# Heart proteome of 8-week-old wild-type rats (rows 1–333 of 1999)

Whole hearts were taken from 8-week-old wild-type rats and analysed by label-free shotgun proteomics. These animals served as controls in a study of rats carrying protein-truncating variants in titin, the giant sarcomeric protein whose truncating mutations are a common cause of dilated cardiomyopathy.

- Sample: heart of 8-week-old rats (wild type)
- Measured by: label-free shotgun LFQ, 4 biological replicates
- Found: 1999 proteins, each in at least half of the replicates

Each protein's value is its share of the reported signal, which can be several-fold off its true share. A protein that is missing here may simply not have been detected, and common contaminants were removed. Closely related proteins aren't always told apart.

1. Myosin-6 (Myh6) [G3V885]  140000 ppm
2. Myosin regulatory light chain 2, ventricular/cardiac muscle isoform (Myl2) [P08733]  31000 ppm
3. Myosin light chain 3 (Myl3) [P16409]  25000 ppm
4. Hemoglobin subunit alpha-1/2 (Hba1) [P01946]  22000 ppm
5. Myoglobin (Mb) [Q9QZ76]  19000 ppm
6. ATP synthase F(1) complex catalytic subunit beta, mitochondrial (Atp5f1b) [P10719]  19000 ppm
7. Aconitate hydratase, mitochondrial (Aco2) [Q9ER34]  18000 ppm
8. Actin, alpha cardiac muscle 1 (Actc1) [P68035]  17000 ppm
9. Malate dehydrogenase, mitochondrial (Mdh2) [P04636]  17000 ppm
10. Albumin (Alb) [P02770]  17000 ppm
11. Isocitrate dehydrogenase [NADP], mitochondrial (Idh2) [P56574]  16000 ppm
12. ATP synthase F(1) complex subunit alpha, mitochondrial (Atp5f1a) [P15999]  15000 ppm
13. Glyceraldehyde-3-phosphate dehydrogenase (Gapdh) [P04797]  14000 ppm
14. ADP/ATP translocase 1 (Slc25a4) [Q05962]  14000 ppm
15. L-lactate dehydrogenase B chain (Ldhb) [P42123]  12000 ppm
16. Trifunctional enzyme subunit alpha, mitochondrial (Hadha) [Q64428]  11000 ppm
17. Myosin-binding protein C, cardiac-type (Mybpc3) [P56741]  9300 ppm
18. Tropomyosin alpha-1 chain (Tpm1) [P04692]  9200 ppm
19. Creatine kinase M-type (Ckm) [A0A0G2JSP8]  7500 ppm
20. Actinin alpha 2 (Actn2) [D3ZCV0]  6900 ppm
21. Long-chain specific acyl-CoA dehydrogenase, mitochondrial (Acadl) [P15650]  6700 ppm
22. Troponin T, cardiac muscle (Tnnt2) [P50753]  6700 ppm
23. Aspartate aminotransferase, mitochondrial (Got2) [P00507]  6100 ppm
24. Fatty acid-binding protein, heart (Fabp3) [P07483]  6100 ppm
25. Electron transfer flavoprotein subunit alpha, mitochondrial (Etfa) [P13803]  6100 ppm
26. Sarcoplasmic/endoplasmic reticulum calcium ATPase 2 (Atp2a2) [P11507]  6100 ppm
27. Myomesin 2 (Myom2) [G3V7K1]  5900 ppm
28. Creatine kinase S-type, mitochondrial (Ckmt2) [P09605]  5700 ppm
29. NAD(P) transhydrogenase, mitochondrial (Nnt) [Q5BJZ3]  5600 ppm
30. L-lactate dehydrogenase A chain (Ldha) [P04642]  5500 ppm
31. Non-selective voltage-gated ion channel VDAC1 (Vdac1) [Q9Z2L0]  5400 ppm
32. 60 kDa heat shock protein, mitochondrial (Hspd1) [P63039]  5300 ppm
33. NADH-ubiquinone oxidoreductase 75 kDa subunit, mitochondrial (Ndufs1) [Q66HF1]  4700 ppm
34. Histone H4 (H4c2) [P62804]  4600 ppm
35. Phosphoglycerate kinase 1 (Pgk1) [P16617]  4600 ppm
36. Troponin C, slow skeletal and cardiac muscles (Tnnc1) [Q4PP99]  4500 ppm
37. Fructose-bisphosphate aldolase A (Aldoa) [P05065]  4500 ppm
38. Fumarate hydratase, mitochondrial (Fh) [P14408]  4500 ppm
39. Hemoglobin subunit beta-2 (P11517)  4500 ppm
40. Histone H2B type 1 (Hist1h2bl) [Q00715]  4400 ppm
41. Alpha-enolase (Eno1) [P04764]  4200 ppm
42. 3-ketoacyl-CoA thiolase, mitochondrial (Acaa2) [P13437]  4200 ppm
43. Methylmalonate-semialdehyde/malonate-semialdehyde dehydrogenase [acylating], mitochondrial (Aldh6a1) [Q02253]  4200 ppm
44. ATP synthase F(1) complex subunit gamma, mitochondrial (Atp5f1c) [P35435]  4000 ppm
45. Hydroxyacyl-coenzyme A dehydrogenase, mitochondrial (Hadh) [Q9WVK7]  4000 ppm
46. WT_part1_5_3576_frame1  4000 ppm
47. Trifunctional enzyme subunit beta, mitochondrial (Hadhb) [Q60587]  3900 ppm
48. Cytochrome b-c1 complex subunit 2, mitochondrial (Uqcrc2) [P32551]  3900 ppm
49. Heat shock cognate 71 kDa protein (Hspa8) [P63018]  3900 ppm
50. Sarcalumenin (Srl) [F1LWG8]  3700 ppm
51. Cytochrome c oxidase subunit 5A, mitochondrial (Cox5a) [P11240]  3700 ppm
52. Succinyl-CoA:3-ketoacid coenzyme A transferase 1, mitochondrial (Oxct1) [B2GV06]  3700 ppm
53. Enoyl-CoA hydratase, mitochondrial (Echs1) [P14604]  3600 ppm
54. Myomesin-1 (Myom1) [A0A0G2K5P5]  3600 ppm
55. Malate dehydrogenase, cytoplasmic (Mdh1) [O88989]  3400 ppm
56. Myosin-7 (Myh7) [P02564]  3300 ppm
57. A1i3 [A0A0G2K926]  3300 ppm
58. Calsequestrin-2 (Casq2) [P51868]  3200 ppm
59. 2-oxoglutarate dehydrogenase complex component E1 (Ogdh) [Q5XI78]  3200 ppm
60. Desmin (Des) [P48675]  3200 ppm
61. Aspartate aminotransferase, cytoplasmic (Got1) [P13221]  3100 ppm
62. Stress-70 protein, mitochondrial (Hspa9) [P48721]  3000 ppm
63. ATP synthase peripheral stalk subunit OSCP, mitochondrial (Atp5po) [Q06647]  3000 ppm
64. A0A0G2QC06  2800 ppm
65. Citrate synthase, mitochondrial (Cs) [Q8VHF5]  2800 ppm
66. ATP synthase peripheral stalk subunit d, mitochondrial (Atp5pd) [P31399]  2700 ppm
67. WT_part8_18258_19464_frame2  2700 ppm
68. Medium-chain specific acyl-CoA dehydrogenase, mitochondrial (Acadm) [P08503]  2700 ppm
69. ATP synthase peripheral stalk subunit F6, mitochondrial (Atp5pf) [P21571]  2600 ppm
70. Triosephosphate isomerase (Tpi1) [P48500]  2500 ppm
71. Glucose-6-phosphate isomerase (Gpi) [Q6P6V0]  2500 ppm
72. Cytochrome c oxidase subunit 6B1 (Cox6b1) [D3ZSB0]  2500 ppm
73. Aldehyde dehydrogenase, mitochondrial (Aldh2) [P11884]  2500 ppm
74. Dihydrolipoyllysine-residue acetyltransferase component of pyruvate dehydrogenase complex, mitochondrial (Dlat) [P08461]  2400 ppm
75. Very long-chain specific acyl-CoA dehydrogenase, mitochondrial (Acadvl) [P45953]  2400 ppm
76. LIM domain binding 3 (Ldb3) [A0A096MKD4]  2400 ppm
77. Succinate--CoA ligase [ADP/GDP-forming] subunit alpha, mitochondrial (Suclg1) [P13086]  2200 ppm
78. Troponin I, cardiac muscle (Tnni3) [P23693]  2200 ppm
79. NADH dehydrogenase [ubiquinone] 1 beta subcomplex subunit 10 (Ndufb10) [D4A0T0]  2200 ppm
80. Solute carrier family 25 member 3 (Slc25a3) [P16036]  2200 ppm
81. Long-chain-fatty-acid--CoA ligase 1 (Acsl1) [P18163]  2100 ppm
82. Acetyl-CoA acetyltransferase, mitochondrial (Acat1) [P17764]  2100 ppm
83. Cytochrome c, somatic (Cycs) [P62898]  2100 ppm
84. Non-selective voltage-gated ion channel VDAC2 (Vdac2) [P81155]  2100 ppm
85. Glycogen phosphorylase, muscle form (Pygm) [P09812]  2100 ppm
86. Electron transfer flavoprotein subunit beta (Etfb) [Q68FU3]  2000 ppm
87. Heat shock protein HSP 90-beta (Hsp90ab1) [P34058]  2000 ppm
88. WT_part3_6746_8958_frame2  2000 ppm
89. Tubulin beta-4B chain (Tubb4b) [Q6P9T8]  1900 ppm
90. Cytochrome c oxidase subunit 6C-2 (Cox6c2) [P11951]  1900 ppm
91. Beta-enolase (Eno3) [P15429]  1900 ppm
92. Adenylate kinase isoenzyme 1 (Ak1) [P39069]  1900 ppm
93. ADP/ATP translocase 2 (Slc25a5) [Q09073]  1900 ppm
94. Superoxide dismutase [Mn], mitochondrial (Sod2) [P07895]  1800 ppm
95. Vinculin (Vcl) [P85972]  1800 ppm
96. Histone H2A type 3 (H2ac25) [Q4FZT6]  1800 ppm
97. Short-chain specific acyl-CoA dehydrogenase, mitochondrial (Acads) [P15651]  1800 ppm
98. Dihydrolipoyl dehydrogenase, mitochondrial (Dld) [Q6P6R2]  1800 ppm
99. Isocitrate dehydrogenase [NAD] subunit alpha, mitochondrial (Idh3a) [Q99NA5]  1700 ppm
100. NADH dehydrogenase [ubiquinone] flavoprotein 1, mitochondrial (Ndufv1) [Q5XIH3]  1700 ppm
101. NADH dehydrogenase [ubiquinone] 1 alpha subcomplex subunit 8 (Ndufa8) [A0A0G2JVL6]  1700 ppm
102. Non-selective voltage-gated ion channel VDAC3 (Vdac3) [Q9R1Z0]  1700 ppm
103. Pyruvate kinase PKM (Pkm) [P11980]  1600 ppm
104. Spectrin alpha chain, non-erythrocytic 1 (Sptan1) [A0A0G2JZ69]  1600 ppm
105. Creatine kinase B-type (Ckb) [P07335]  1600 ppm
106. ATP synthase peripheral stalk subunit b, mitochondrial (Atp5pb) [P19511]  1600 ppm
107. Pyruvate dehydrogenase E1 component subunit beta, mitochondrial (Pdhb) [P49432]  1600 ppm
108. Histone H2A type 2-A (H2ac18) [P0CC09]  1600 ppm
109. AHNAK nucleoprotein (Ahnak) [A0A0G2JUA5]  1500 ppm
110. Succinate--CoA ligase [ADP-forming] subunit beta, mitochondrial (Sucla2) [F1LM47]  1500 ppm
111. Succinate dehydrogenase [ubiquinone] flavoprotein subunit, mitochondrial (Sdha) [Q920L2]  1500 ppm
112. Cytochrome b-c1 complex subunit 1, mitochondrial (Uqcrc1) [Q68FY0]  1500 ppm
113. Nebulette (Nebl) [A0A0G2JWS2]  1500 ppm
114. Cytochrome b-c1 complex subunit 7 (Uqcrb) [B2RYS2]  1500 ppm
115. Desmoplakin (Dsp) [F1LMV6]  1500 ppm
116. Alpha-crystallin B chain (Cryab) [P23928]  1400 ppm
117. Phosphatidylethanolamine-binding protein 1 (Pebp1) [P31044]  1400 ppm
118. Electron transfer flavoprotein-ubiquinone oxidoreductase, mitochondrial (Etfdh) [Q6UPE1]  1400 ppm
119. ATP synthase F(0) complex subunit e, mitochondrial (Atp5me) [P29419]  1400 ppm
120. NADH dehydrogenase [ubiquinone] 1 alpha subcomplex subunit 10, mitochondrial (Ndufa10) [Q561S0]  1400 ppm
121. Elongation factor Tu, mitochondrial (Tufm) [P85834]  1400 ppm
122. ATP synthase F(0) complex subunit g, mitochondrial (Atp5mg) [Q6PDU7]  1400 ppm
123. Peroxiredoxin-5 (Prdx5) [A0A0G2JSS8]  1300 ppm
124. ES1 protein homolog, mitochondrial (P56571)  1300 ppm
125. Parkinson disease protein 7 homolog (Park7) [O88767]  1300 ppm
126. MICOS complex subunit Mic60 (Immt) [Q3KR86]  1300 ppm
127. Elongation factor 1-alpha 2 (Eef1a2) [P62632]  1300 ppm
128. Elongation factor 2 (Eef2) [P05197]  1200 ppm
129. Enoyl-CoA delta isomerase 1, mitochondrial (Eci1) [P23965]  1200 ppm
130. Cytochrome c-1 (Cyc1) [D3ZFQ8]  1200 ppm
131. NADH dehydrogenase [ubiquinone] flavoprotein 2, mitochondrial (Ndufv2) [P19234]  1200 ppm
132. Succinate dehydrogenase [ubiquinone] iron-sulfur subunit, mitochondrial (Sdhb) [P21913]  1200 ppm
133. Tropomyosin 3 (Tpm3) [A0A140TAF0]  1200 ppm
134. Phosphoglycerate mutase 2 (Pgam2) [P16290]  1200 ppm
135. Spectrin beta chain (Sptbn1) [G3V6S0]  1100 ppm
136. 2,4-dienoyl-CoA reductase [(3E)-enoyl-CoA-producing], mitochondrial (Decr1) [Q64591]  1100 ppm
137. Filamin-C (Flnc) [D3ZHA0]  1100 ppm
138. Cytochrome c oxidase subunit 4 isoform 1, mitochondrial (Cox4i1) [P10888]  1100 ppm
139. Annexin A6 (Anxa6) [P48037]  1100 ppm
140. Ryanodine receptor 2 (Ryr2) [B0LPN4]  1000 ppm
141. Dihydrolipoyllysine-residue succinyltransferase component of 2-oxoglutarate dehydrogenase complex, mitochondrial (Dlst) [Q01205]  1000 ppm
142. Carnitine O-palmitoyltransferase 2, mitochondrial (Cpt2) [G3V7N5]  1000 ppm
143. Pyruvate dehydrogenase E1 component subunit alpha, somatic form, mitochondrial (Pdha1) [P26284]  1000 ppm
144. Cytochrome b-c1 complex subunit Rieske, mitochondrial (Uqcrfs1) [P20788]  1000 ppm
145. Phosphoglucomutase-1 (Pgm1) [P38652]  1000 ppm
146. Hydroxysteroid dehydrogenase-like protein 2 (Hsdl2) [Q4V8F9]  1000 ppm
147. Phosphorylase (Pygb) [G3V6Y6]  1000 ppm
148. Alpha-1-antiproteinase (Serpina1) [P17475]  980 ppm
149. Aldo-keto reductase family 1 member B1 (Akr1b1) [P07943]  980 ppm
150. Nucleoside diphosphate kinase B (Nme2) [P19804]  970 ppm
151. Serpin family A member 3N (Serpina3l) [A0A0G2JYK0]  970 ppm
152. PDZ and LIM domain protein 5 (Pdlim5) [Q62920]  960 ppm
153. Annexin A5 (Anxa5) [P14668]  960 ppm
154. Dystrophin (Dmd) [P11530]  950 ppm
155. NADH dehydrogenase [ubiquinone] iron-sulfur protein 3, mitochondrial (Ndufs3) [D3ZG43]  940 ppm
156. Alpha-1-macroglobulin (A1m) [Q63041]  930 ppm
157. Fatty acid-binding protein, adipocyte (Fabp4) [P70623]  930 ppm
158. D-beta-hydroxybutyrate dehydrogenase, mitochondrial (Bdh1) [P29147]  920 ppm
159. Laminin subunit gamma-1 (Lamc1) [F1MAA7]  920 ppm
160. H1.2 linker histone, cluster member (H1f2) [A0A0G2K654]  920 ppm
161. NADH dehydrogenase [ubiquinone] 1 alpha subcomplex subunit 5 (Ndufa5) [Q63362]  900 ppm
162. Isovaleryl-CoA dehydrogenase, mitochondrial (Ivd) [P12007]  890 ppm
163. NADH dehydrogenase [ubiquinone] 1 alpha subcomplex subunit 6 (Ndufa6) [D4A3V2]  890 ppm
164. Histone H3 (Hist2h3c2) [D3ZJ08]  890 ppm
165. Myozenin 2 (Myoz2) [A0A0G2KAQ5]  890 ppm
166. Plectin (Plec) [F7F9U6]  880 ppm
167. 14-3-3 protein gamma (Ywhag) [P61983]  870 ppm
168. Serine (or cysteine) proteinase inhibitor, clade A, member 3C (Serpina3c) [A0A0G2JSK1]  870 ppm
169. MT_part5_9469_15242_frame2  850 ppm
170. Actin, cytoplasmic 1 (Actb) [P60711]  850 ppm
171. NADH dehydrogenase [ubiquinone] iron-sulfur protein 5 (Ndufs5) [B5DEL8]  850 ppm
172. Sodium/potassium-transporting ATPase subunit alpha-1 (Atp1a1) [P06685]  840 ppm
173. Ndufa4 [B2RZD6]  840 ppm
174. Caveolae-associated protein 1 (Cavin1) [P85125]  810 ppm
175. NADH dehydrogenase [ubiquinone] iron-sulfur protein 4, mitochondrial (Ndufs4) [Q5XIF3]  810 ppm
176. Hexokinase-1 (Hk1) [P05708]  810 ppm
177. Glutathione peroxidase 1 (Gpx1) [P04041]  800 ppm
178. 14-3-3 protein epsilon (Ywhae) [P62260]  790 ppm
179. Medium-chain acyl-CoA ligase ACSF2, mitochondrial (Acsf2) [Q499N5]  780 ppm
180. Ubiquitin-ribosomal protein eS31 fusion protein (Rps27a/Ubb/Ubc) [P62982]  780 ppm
181. Annexin A2 (Anxa2) [Q07936]  780 ppm
182. Transitional endoplasmic reticulum ATPase (Vcp) [P46462]  770 ppm
183. Peroxiredoxin-2 (Prdx2) [P35704]  770 ppm
184. A0A0G2JTW9  770 ppm
185. Cysteine-rich protein 2 (Crip2) [P36201]  760 ppm
186. NADH dehydrogenase [ubiquinone] 1 beta subcomplex subunit 9 (Ndufb9) [B2RYW3]  740 ppm
187. Laminin subunit alpha 2 (Lama2) [F1M614]  730 ppm
188. Alpha-2-HS-glycoprotein (Ahsg) [P24090]  730 ppm
189. Tubulin alpha-1A chain (Tuba1a/Tuba1c) [P68370]  730 ppm
190. Enoyl-CoA delta isomerase 2 (Eci2) [Q5XIC0]  720 ppm
191. 10 kDa heat shock protein, mitochondrial (Hspe1) [P26772]  720 ppm
192. Glioblastoma amplified sequence (Nipsnap2) [Q5RK08]  710 ppm
193. NADH dehydrogenase [ubiquinone] 1 alpha subcomplex subunit 12 (Ndufa12) [F1LXA0]  710 ppm
194. Endoplasmic reticulum chaperone BiP (Hspa5) [P06761]  710 ppm
195. NADH dehydrogenase [ubiquinone] iron-sulfur protein 2, mitochondrial (Ndufs2) [Q641Y2]  710 ppm
196. Complement C3 (C3) [P01026]  710 ppm
197. Electrogenic aspartate/glutamate antiporter SLC25A12, mitochondrial (Slc25a12) [F1LX07]  700 ppm
198. Delta(3,5)-Delta(2,4)-dienoyl-CoA isomerase, mitochondrial (Ech1) [Q62651]  700 ppm
199. Apoptosis-inducing factor 1, mitochondrial (Aifm1) [Q9JM53]  700 ppm
200. Succinate--CoA ligase [GDP-forming] subunit beta, mitochondrial (Suclg2) [F1LPV8]  700 ppm
201. NADH dehydrogenase [ubiquinone] 1 beta subcomplex subunit 4 (Ndufb4) [F1LPG5]  690 ppm
202. Superoxide dismutase [Cu-Zn] (Sod1) [P07632]  690 ppm
203. Protein NDRG2 (Ndrg2) [Q8VBU2]  690 ppm
204. Phosphoglycerate mutase 1 (Pgam1) [P25113]  680 ppm
205. Acyl-coenzyme A thioesterase 2, mitochondrial (Acot2/Acot1) [O55171]  680 ppm
206. 3-hydroxyisobutyrate dehydrogenase, mitochondrial (Hibadh) [P29266]  670 ppm
207. Slc25a20 [Q66HP8]  670 ppm
208. Four and a half LIM domains protein 2 (Fhl2) [O35115]  670 ppm
209. Glutathione S-transferase Mu 2 (Gstm2) [P08010]  660 ppm
210. CDGSH iron-sulfur domain-containing protein 1 (Cisd1) [B0K020]  650 ppm
211. Thioredoxin-dependent peroxide reductase, mitochondrial (Prdx3) [Q9Z0V6]  650 ppm
212. Hemopexin (Hpx) [P20059]  640 ppm
213. Peptidyl-prolyl cis-trans isomerase A (Ppia) [P10111]  640 ppm
214. ATP synthase F(0) complex subunit k, mitochondrial (Atp5mk) [Q9JJW3]  630 ppm
215. Nascent polypeptide associated complex subunit alpha (Naca) [M0R9L0]  620 ppm
216. Acetyl-coenzyme A synthetase (Acss1) [D3ZZN3]  600 ppm
217. Carnitine O-acetyltransferase (Crat) [Q704S8]  600 ppm
218. EH domain-containing protein 2 (Ehd2) [Q4V8H8]  590 ppm
219. Tripartite motif-containing protein 72 (Trim72) [A0JPQ4]  590 ppm
220. Peroxiredoxin-6 (Prdx6) [O35244]  580 ppm
221. Cysteine and glycine-rich protein 3 (Csrp3) [P50463]  580 ppm
222. NADH dehydrogenase [ubiquinone] 1 alpha subcomplex subunit 9, mitochondrial (Ndufa9) [Q5BK63]  580 ppm
223. Platelet glycoprotein 4 (Cd36) [Q07969]  570 ppm
224. Cytochrome c oxidase subunit 5B, mitochondrial (Cox5b) [P12075]  570 ppm
225. NADH dehydrogenase [ubiquinone] iron-sulfur protein 6, mitochondrial (Ndufs6) [D3ZCZ9]  560 ppm
226. Apolipoprotein A-I (Apoa1) [P04639]  550 ppm
227. ATP-dependent 6-phosphofructokinase, muscle type (Pfkm) [P47858]  550 ppm
228. 4-trimethylaminobutyraldehyde dehydrogenase (Aldh9a1) [Q9JLJ3]  540 ppm
229. NADH dehydrogenase [ubiquinone] 1 alpha subcomplex subunit 2 (Ndufa2) [D3ZS58]  540 ppm
230. Mitochondrial pyruvate carrier 2 (Mpc2) [P38718]  540 ppm
231. Glutamate dehydrogenase 1, mitochondrial (Glud1) [P10860]  530 ppm
232. Branched-chain-amino-acid aminotransferase, mitochondrial (Bcat2) [O35854]  530 ppm
233. Carnitine O-palmitoyltransferase 1, muscle isoform (Cpt1b) [Q63704]  520 ppm
234. Obscurin, cytoskeletal calmodulin and titin-interacting RhoGEF (Obscn) [A0A0G2JUP3]  520 ppm
235. 3-hydroxyacyl-CoA dehydrogenase type-2 (Hsd17b10) [O70351]  520 ppm
236. Dihydrolipoamide acetyltransferase component of pyruvate dehydrogenase complex (Pdhx) [A0A0G2JZH8]  520 ppm
237. Cytochrome c oxidase subunit 6A1, mitochondrial (Cox6a1) [P10818]  520 ppm
238. Bifunctional purine biosynthesis protein ATIC (Atic) [O35567]  510 ppm
239. Galectin-1 (Lgals1) [P11762]  510 ppm
240. Laminin subunit beta-1 (Lamb1) [D3ZQN7]  510 ppm
241. Leucine-rich PPR motif-containing protein, mitochondrial (Lrpprc) [Q5SGE0]  510 ppm
242. Malic enzyme (Me3) [A0A0G2K4C6]  510 ppm
243. Pccb [Q68FZ8]  510 ppm
244. Eukaryotic translation initiation factor 5A-1 (Eif5a) [Q3T1J1]  500 ppm
245. Vitamin D-binding protein (Gc) [P04276]  500 ppm
246. EH domain-containing protein 1 (Ehd1) [Q641Z6]  490 ppm
247. Apobec2 [B4F789]  490 ppm
248. Dihydrolipoamide acetyltransferase component of pyruvate dehydrogenase complex (Dbt) [B2GV15]  490 ppm
249. Mitochondrial pyruvate carrier 1 (Mpc1) [P63031]  490 ppm
250. Coiled-coil-helix-coiled-coil-helix domain containing 3 (Chchd3) [D3ZUX5]  490 ppm
251. NADH dehydrogenase [ubiquinone] 1 beta subcomplex subunit 3 (Ndufb3l1) [M0RA24]  480 ppm
252. Mitochondrial 2-oxoglutarate/malate carrier protein (Slc25a11) [P97700]  480 ppm
253. Cytochrome c oxidase subunit 8B, mitochondrial (Cox8b) [P16221]  470 ppm
254. 3-mercaptopyruvate sulfurtransferase (Mpst) [P97532]  460 ppm
255. Adenylosuccinate synthetase isozyme 1 (Adssl1) [M0R629]  460 ppm
256. Vimentin (Vim) [P31000]  460 ppm
257. Perilipin 4 (Plin4) [M0R7S5]  460 ppm
258. Serpinh1 [Q5RJR9]  460 ppm
259. Protein-glutamine gamma-glutamyltransferase 2 (Tgm2) [Q9WVJ6]  450 ppm
260. Catenin alpha-1 (Ctnna1) [Q5U302]  440 ppm
261. Adenine phosphoribosyltransferase (Aprt) [P36972]  430 ppm
262. T-complex protein 1 subunit delta (Cct4) [Q7TPB1]  420 ppm
263. Propionyl-CoA carboxylase alpha chain, mitochondrial (Pcca) [A0A0G2K401]  420 ppm
264. NADH dehydrogenase [ubiquinone] 1 alpha subcomplex subunit 7 (Ndufa7) [A9UMV9]  410 ppm
265. NADH dehydrogenase [ubiquinone] 1 subunit C2 (Ndufc2) [Q5PQZ9]  410 ppm
266. NADH dehydrogenase [ubiquinone] 1 beta subcomplex subunit 11, mitochondrial (Ndufb11) [D4A7L4]  400 ppm
267. Sodium/potassium-transporting ATPase subunit beta-1 (Atp1b1) [P07340]  400 ppm
268. 14-3-3 protein zeta/delta (Ywhaz) [P63102]  400 ppm
269. Profilin-1 (Pfn1) [P62963]  400 ppm
270. Prohibitin 1 (Phb1) [P67779]  400 ppm
271. Talin 2 (Tln2) [D3ZA84]  390 ppm
272. Prostaglandin reductase 2 (Ptgr2) [Q5BK81]  390 ppm
273. Protein disulfide-isomerase A3 (Pdia3) [P11598]  380 ppm
274. Isocitrate dehydrogenase [NAD] subunit beta, mitochondrial (Idh3B) [Q68FX0]  380 ppm
275. Myosin-9 (Myh9) [Q62812]  370 ppm
276. Tropomodulin-1 (Tmod1) [P70567]  370 ppm
277. Eukaryotic translation initiation factor 3 subunit A (Eif3a) [Q1JU68]  370 ppm
278. Transthyretin (Ttr) [P02767]  370 ppm
279. Amine oxidase [flavin-containing] A (Maoa) [P21396]  360 ppm
280. Dynamin-like GTPase OPA1, mitochondrial (Opa1) [Q2TA68]  360 ppm
281. Heterogeneous nuclear ribonucleoproteins A2/B1 (Hnrnpa2b1) [A7VJC2]  360 ppm
282. Adenylate kinase 2, mitochondrial (Ak2) [P29410]  350 ppm
283. Isocitrate dehydrogenase [NAD] subunit gamma 1, mitochondrial (Idh3g) [P41565]  350 ppm
284. Rab GDP dissociation inhibitor beta (Gdi2) [P50399]  340 ppm
285. Tubulin alpha-4A chain (Tuba4a) [Q5XIF6]  340 ppm
286. NADH-ubiquinone oxidoreductase chain 5 (Mt-nd5) [P11661]  340 ppm
287. Acyl-CoA thioesterase 13 (Acot13) [D3ZA93]  340 ppm
288. Clathrin heavy chain 1 (Cltc) [P11442]  340 ppm
289. Cofilin-1 (Cfl1) [P45592]  340 ppm
290. Thioredoxin (Txn) [P11232]  330 ppm
291. Collagen type VI alpha 2 chain (Col6a2) [F1LNH3]  330 ppm
292. Hypoxanthine-guanine phosphoribosyltransferase (Hprt1) [P27605]  330 ppm
293. Moesin (Msn) [O35763]  330 ppm
294. NADH dehydrogenase [ubiquinone] 1 alpha subcomplex subunit 11 (Ndufa11) [Q80W89]  330 ppm
295. Ubiquitin-like modifier-activating enzyme 1 (Uba1) [Q5U300]  320 ppm
296. Endoplasmin (Hsp90b1) [Q66HD0]  320 ppm
297. Junction plakoglobin (Jup) [Q6P0K8]  320 ppm
298. Peroxiredoxin-1 (Prdx1) [Q63716]  320 ppm
299. F-actin-capping protein subunit beta (Capzb) [Q5XI32]  310 ppm
300. Protein S100-A6 (S100a6) [P05964]  310 ppm
301. Adenosine 5'-monophosphoramidase HINT1 (Hint1) [P62959]  310 ppm
302. NADH dehydrogenase [ubiquinone] 1 beta subcomplex subunit 7 (Ndufb7) [D3ZLT1]  310 ppm
303. Methylcrotonoyl-CoA carboxylase beta chain, mitochondrial (Mccc2) [Q5XIT9]  310 ppm
304. Fibrinogen gamma chain (Fgg) [P02680]  300 ppm
305. Carbonyl reductase [NADPH] 1 (Cbr1) [P47727]  300 ppm
306. Talin 1 (Tln1) [G3V852]  300 ppm
307. UTP--glucose-1-phosphate uridylyltransferase (Ugp2) [Q4V8I9]  300 ppm
308. Protein phosphatase 2 scaffold subunit A alpha (Ppp2r1a) [Q5XI34]  300 ppm
309. NADH dehydrogenase [ubiquinone] 1 beta subcomplex subunit 1 (Ndufb1) [P0DN35]  300 ppm
310. Atypical kinase COQ8A, mitochondrial (Coq8a) [Q5BJQ0]  290 ppm
311. inorganic diphosphatase (Ppa2) [D4A830]  290 ppm
312. Fibrinogen alpha chain (Fga) [P06399]  280 ppm
313. Dynamin-1-like protein (Dnm1l) [O35303]  280 ppm
314. Peptidyl-prolyl cis-trans isomerase F, mitochondrial (Ppif) [P29117]  280 ppm
315. NADH dehydrogenase [ubiquinone] 1 alpha subcomplex subunit 13 (Ndufa13) [D3ZE15]  280 ppm
316. Calmodulin (Calm1) [D4ABV5]  280 ppm
317. Cytoplasmic dynein 1 heavy chain 1 (Dync1h1) [P38650]  280 ppm
318. Mitochondrial proton/calcium exchanger protein (Letm1) [Q5XIN6]  270 ppm
319. MICOS complex subunit (Apool) [Q5U1W6]  270 ppm
320. Mitochondrial fission 1 protein (Fis1) [P84817]  270 ppm
321. 14-3-3 protein eta (Ywhah) [P68511]  270 ppm
322. Myosin light polypeptide 6 (Myl6) [Q64119]  270 ppm
323. 2-oxoisovalerate dehydrogenase subunit beta, mitochondrial (Bckdhb) [P35738]  270 ppm
324. Delta-1-pyrroline-5-carboxylate dehydrogenase, mitochondrial (Aldh4a1) [P0C2X9]  270 ppm
325. Lumican (Lum) [P51886]  270 ppm
326. Glutathione S-transferase P (Gstp1) [P04906]  260 ppm
327. Mrps36 [M0R776]  260 ppm
328. Globin a1 (Hbb-b1) [Q62669]  250 ppm
329. WT_part6_15294_15528_frame3  250 ppm
330. MICOS complex subunit Mic10 (Micos10) [B2RYW8]  250 ppm
331. Aldo-keto reductase family 1 member C15 (Akr1c15) [D3ZF77]  250 ppm
332. [Pyruvate dehydrogenase (acetyl-transferring)] kinase isozyme 1, mitochondrial (Pdk1) [Q63065]  240 ppm
333. Methylcrotonoyl-CoA carboxylase subunit alpha, mitochondrial (Mccc1) [Q5I0C3]  240 ppm

Values are each protein's share of the total signal. Alpha myosin heavy chain (Myh6), the predominant ventricular isoform in adult rodents, tops the list, followed by myosin light chains, myoglobin and enzymes of oxidative phosphorylation, the citric acid cycle and fatty acid beta-oxidation, reflecting the heart's reliance on aerobic metabolism. Hemoglobin and albumin rank highly because the tissue contains blood.